Title: AHCY, Adenosylhomocysteinase, Macaca fascicularis

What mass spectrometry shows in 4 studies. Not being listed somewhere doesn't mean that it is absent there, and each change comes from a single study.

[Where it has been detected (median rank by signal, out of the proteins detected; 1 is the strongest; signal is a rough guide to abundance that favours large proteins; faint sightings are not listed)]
  liver; rank 95 of 4300 (1 study)
  spinal cord; rank 240 of 5200 (1 study)
  cerebral cortex; rank 420 of 5300 (1 study)
  sperm; rank 320 of 1500 (1 study)

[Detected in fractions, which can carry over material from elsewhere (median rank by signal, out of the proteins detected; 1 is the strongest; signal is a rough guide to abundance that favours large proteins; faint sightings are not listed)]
  cerebral cortex, synaptosomes; rank 930 of 7900 (1 study)